== Calcium/calmodulin dependent serine protein kinase (CASK) in Sus scrofa [A0A5G2RKB8] ==

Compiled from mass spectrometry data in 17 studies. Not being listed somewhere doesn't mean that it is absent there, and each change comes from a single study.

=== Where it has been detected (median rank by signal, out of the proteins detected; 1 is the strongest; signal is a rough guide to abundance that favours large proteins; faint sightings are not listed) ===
glomerulus [rank 400 of 1400 (1 study)]
kidney [rank 660 of 3300 (1 study)]
bladder urothelium [rank 310 of 490 (1 study)]
granulosa cells [rank 980 of 4300 (1 study)]
pancreas [rank 1300 of 6500 (2 studies)]
cerebral cortex [rank 1200 of 4600 (1 study)]
stomach fundus [rank 870 of 2400 (1 study)]
caudate nucleus [rank 1400 of 5100 (1 study)]
stomach pylorus [rank 1200 of 3000 (1 study)]
ileum [rank 1300 of 3300 (1 study)]
endometrium [rank 1600 of 5100 (1 study)]
anterior pituitary cells [rank 1900 of 6400 (1 study)]
duodenum [rank 1400 of 3500 (1 study)]
jejunum [rank 1700 of 3500 (1 study)]
lung [rank 2300 of 6100 (1 study)]
pancreatic ductal organoids [rank 2800 of 8300 (1 study)]
lung [rank 2200 of 4600 (1 study)]
left atrium [rank 3100 of 5200 (1 study)]
right atrium [rank 3200 of 5200 (1 study)]
liver [rank 3900 of 5600 (1 study)]

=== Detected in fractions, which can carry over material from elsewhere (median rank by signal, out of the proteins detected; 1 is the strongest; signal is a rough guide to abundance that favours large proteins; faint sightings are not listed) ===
gastric parietal cells, tubulovesicles [rank 78 of 2400 (1 study)]
gastric parietal cells, stimulation-associated vesicles [rank 80 of 2400 (1 study)]

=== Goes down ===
longissimus dorsi muscle of large-body Lijiang pigs | 6 months vs 0 months old, large-body Lijiang pigs | 1.7× (n=3)